Nucleosome assembly protein 1 like 1 (NAP1L1), Felis catus

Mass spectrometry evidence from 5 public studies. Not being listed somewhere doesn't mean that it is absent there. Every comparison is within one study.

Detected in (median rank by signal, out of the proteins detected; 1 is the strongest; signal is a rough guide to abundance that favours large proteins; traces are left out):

oocytes  rank 320 of 3200 (1 study)
brain  rank 570 of 1300 (1 study)
blood serum  rank 770 of 1600 (1 study)
connective tissue  rank 980 of 1800 (1 study)
skeletal muscle  rank 1300 of 2100 (1 study)
renal medulla  rank 1500 of 2400 (1 study)